# Subcellular compartment assignments of proteins in untreated human U2OS osteosarcoma cells

U2OS cells are a human osteosarcoma line that is widely used for cell biology. The untreated cells were separated into six fractions by sequential subcellular fractionation and analysed by label-free data-independent acquisition mass spectrometry. Proteins were assigned to compartments from their fractionation profiles.

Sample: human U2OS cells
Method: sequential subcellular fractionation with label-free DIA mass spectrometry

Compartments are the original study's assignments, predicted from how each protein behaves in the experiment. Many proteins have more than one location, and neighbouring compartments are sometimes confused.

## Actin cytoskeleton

| symbol | note |
| --- | --- |
| ACTB |  |
| ACTBL2 |  |
| ACTN1 |  |
| ACTR10 |  |
| ACTR2 |  |
| ACTR3 |  |
| ARPC1B |  |
| ARPC2 |  |
| ARPC3 |  |
| ARPC4 |  |
| ARPC5 |  |
| ARPC5L |  |
| CAP1 | annotated in UniProt as cell membrane |
| CAPZA1 |  |
| CAPZA2 |  |
| CAPZB |  |
| CFL1 |  |
| CFL2 |  |
| CORO1B |  |
| DCTN4 |  |
| FLNB |  |
| FSCN1 |  |
| LASP1 |  |
| PFN1 |  |
| TLN2 |  |
| TMOD3 |  |
| TPM1 |  |
| TPM3 |  |
| TPM4 |  |

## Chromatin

BOD1L1
BRD4
DDX18
H1-2
H1-4
HMGB2
HMGB3
KAT8
MKI67
MSH2
MSH6
ORC3
SMC1A
SMC2
SMC3
SMC4
SSRP1
SUPT16H
UTP4

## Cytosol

| gene name | note |
| --- | --- |
| AARS1 |  |
| APRT |  |
| ATG3 |  |
| CARS1 |  |
| CBR1 |  |
| CDC37 |  |
| CNDP2 |  |
| DPH2 |  |
| EIF2B3 |  |
| EIF3J |  |
| EIF5B |  |
| FAH |  |
| GALE |  |
| GALK1 |  |
| GART |  |
| GBE1 |  |
| GET4 |  |
| GFUS |  |
| GLO1 |  |
| GSS |  |
| HPRT1 |  |
| HSPA4 |  |
| IMPA1 |  |
| MAT2A |  |
| MVD |  |
| NANS |  |
| NRDC | annotated in UniProt as mitochondrion and cell projection |
| NT5C2 |  |
| PGLS |  |
| PGM1 |  |
| PGM3 |  |
| PHGDH |  |
| PPP6R1 |  |
| PRDX2 |  |
| PRPS1 |  |
| PSAT1 |  |
| SARS1 |  |
| SERPINB8 |  |
| SGTA |  |
| SMS |  |
| SRM |  |
| TALDO1 |  |
| UAP1L1 |  |
| UBE2M |  |

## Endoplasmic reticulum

ALG11
ASPH
ATP2A2
CANX
CNPY3
COLGALT1
CYP51A1
DDOST
DHCR7
DHRS7B
EMC3
EPHX1
ERLEC1
ERLIN1
ERMP1
ERP29
ERP44
FKBP2
FKBP9
GPAA1
GPAT4
ITPR2
JAGN1
LPCAT4
LPGAT1
LSS
MIA3
MINPP1
MOGS
P4HA2
P4HB
PDIA3
PDIA4
PDIA5
PIGS
PLOD1
PLOD2
PLOD3
POFUT1
POGLUT3
POR
RCN1
RDH11
RPN1
SEC61A1
SEC61B
SEC63
SERPINH1
SGPL1
SLC27A4
SPCS2
SPCS3
SPTLC1
SPTLC2
SRPRA
SSR1
STT3B
TBL2
TECR
TMX1
TMX3
TXNDC12
TXNDC5

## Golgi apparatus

B3GAT3
BPNT2
FAM20B
FUT8
GALNT1
GALNT7
GOLGA5
GOLGB1
GOLIM4
HS2ST1
MAN1A1
MAN1A2
MAN2A1
MGAT1
MGAT2
QPCTL
UXS1

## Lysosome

ARSA
CTSA
CTSB
CTSD
DNASE2
DPP7
FUCA1
GAA
GALNS
GNS
HEXA
HEXB
MAN2B1
NAGA
PLA2G15
PSAP
SCARB2
TPP1

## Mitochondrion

AARS2
ABCB7
ACAA2
ACADSB
ACAT1
ACO2
AGK
AK4
ALDH1B1
ALDH1L2
ALDH2
ALDH4A1
ALDH5A1
ATP5F1C
ATP5F1D
ATP5MG
ATP5PD
BCAT2
BCKDK
CLPP
COQ8A
COQ9
COX4I1
COX5B
COX6C
CPT2
CS
CYC1
DBT
DHODH
DLAT
DLD
DMAC2L
ECHS1
ECI1
ETFA
FDXR
FECH
GLUD1
GPD2
HADHA
HIBCH
IDH3A
IDH3B
IVD
LETM1
ME2
MMUT
MT-CO2
MTHFD2
MTIF2
NADK2
NDUFA10
NDUFB3
NDUFS2
NDUFS4
NDUFS7
NDUFS8
NDUFV2
NNT
OAT
OGDH
OXCT1
PCK2
PDP1
PMPCA
PMPCB
POLRMT
PPIF
PYCR1
RARS2
SDHA
SLC25A1
SUCLG1
TIMM10
TIMM13
TIMM17B
TIMM44
TIMM50
TIMM8B
TOMM40
TOMM70
TSFM
TUFM
UQCRC1
UQCRC2
UQCRFS1

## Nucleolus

DDX21
DDX50
LYAR
NAT10
NOC2L
NOL11
NOP56
NVL
POLR1B
PSPC1
RRP9
SIN3A
TOP1
UTP14A

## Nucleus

BAZ1A
BRD3
BTAF1
CDKN2AIP
CHAF1A
CHD2
DDX24
DNTTIP2
FOXK1
GATAD2B
GTF2F1
GTF2F2
H1-0
H1-10
H1-5
H4C1
HP1BP3
IMP3
KDM1A
KDM3B
KIF22
KIF4A
LEMD3
LMNA
LMNB1
LMNB2
MSH3
MTA2
NBN
NCAPD3
NOP10
NUP155
NUP93
ORC2
PDS5A
PDS5B
POLR2A
PSIP1
RAD21
RFC2
RFC3
RFC4
RFC5
SMARCA5
SMARCC1
SNU13
SNW1
TCEA1
THOC1
THOC2
THOC5
TOP2A
XRCC1
YY1

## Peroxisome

ACAA1
ACOT8
ACOX1
AGPS
DECR2
EHHADH
FAR1
HSD17B4
LONP2
PEX11B
PEX14
PXMP2
PXMP4
SLC25A17

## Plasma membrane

| gene name | note |
| --- | --- |
| ADAM17 |  |
| ATP1A1 |  |
| ATP1B1 |  |
| ATP2B1 |  |
| BCAM |  |
| CD151 |  |
| CDH2 |  |
| CNP |  |
| CPD |  |
| CTNNB1 |  |
| FLOT1 |  |
| FLOT2 |  |
| GNAI3 |  |
| ITGA2 |  |
| ITGA5 |  |
| ITGA6 |  |
| ITGB1 |  |
| ITGB5 |  |
| L1CAM |  |
| LNPEP |  |
| MRC2 |  |
| MYADM |  |
| NECTIN2 |  |
| NEGR1 |  |
| NPTN |  |
| PKP4 |  |
| PLP2 |  |
| PLXNA1 |  |
| PLXNB2 |  |
| PTPRK |  |
| RALB |  |
| RHOG |  |
| SLC2A1 |  |
| SLC7A1 |  |
| SLC7A5 |  |
| SNAP23 |  |
| STOM |  |
| STX4 |  |
| SYNGR2 | annotated in UniProt as cytoplasmic vesicle membrane and cytoplasmic vesicle |
| UTRN |  |

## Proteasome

PSMA1
PSMA2
PSMA4
PSMA5
PSMA6
PSMA7
PSMB1
PSMB2
PSMB3
PSMB4
PSMB6
PSMB7
PSMB8
PSMC1
PSMC2
PSMC4
PSMD1
PSMD10
PSMD11
PSMD12
PSMD13
PSMD14
PSMD2
PSMD3
PSMD4
PSMD6
PSMD7
PSMD8
PSME1
PSME2
PSME3

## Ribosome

RPL10
RPL10A
RPL12
RPL13
RPL13A
RPL14
RPL15
RPL18
RPL18A
RPL19
RPL21
RPL23
RPL23A
RPL24
RPL27
RPL27A
RPL28
RPL29
RPL3
RPL30
RPL31
RPL32
RPL34
RPL35
RPL35A
RPL36
RPL37A
RPL38
RPL4
RPL5
RPL6
RPL7
RPL7A
RPL8
RPL9
RPLP0
RPLP1
RPLP2
RPS11
RPS12
RPS13
RPS14
RPS15
RPS15A
RPS16
RPS18
RPS19
RPS2
RPS20
RPS21
RPS23
RPS25
RPS26
RPS27
RPS28
RPS29
RPS3
RPS3A
RPS4X
RPS5
RPS6
RPS7
RPS8
RPS9
RPSA

In these dividing cells, the chromatin group includes the proliferation marker Ki-67 and cohesin subunits. The nucleolar group contains RNA polymerase I (POLR1B) and ribosome biogenesis factors such as NOP56 and RRP9.